Title: RANBP1 RanBD1 domain-containing protein in Cavia porcellus

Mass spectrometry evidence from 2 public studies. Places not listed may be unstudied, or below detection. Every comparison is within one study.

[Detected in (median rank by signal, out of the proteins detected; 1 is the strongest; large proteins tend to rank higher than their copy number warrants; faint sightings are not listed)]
- retina	no. 840 of 6600 (1 study)
- choroid	no. 1400 of 6700 (1 study)
- cochlea	no. 720 of 1300 (1 study)
- sclera	no. 1800 of 6100 (1 study)